**Caenorhabditis elegans frm-5.1 – FERM domain (Protein4.1-ezrin-radixin-moesin) family**

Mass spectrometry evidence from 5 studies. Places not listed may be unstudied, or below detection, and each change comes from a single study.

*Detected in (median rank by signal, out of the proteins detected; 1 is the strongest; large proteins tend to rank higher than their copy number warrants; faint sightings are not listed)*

- whole animal [rank 3000 of 5200 (2 studies, 2900 to 3100)]
- young adult [rank 3000 of 5200 (2 studies, 2600 to 3500)]

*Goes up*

- soluble fraction of lysate from non-synchronized hsp-17 deletion Caenorhabditis elegans heated at 37 °C; added Sip1 vs no added chaperone: 1.7× (n=4)

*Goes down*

- insoluble fraction of lysate from non-synchronized hsp-17 deletion Caenorhabditis elegans heated at 37 °C; added Sip1 vs no added chaperone: 2.4× (n=4)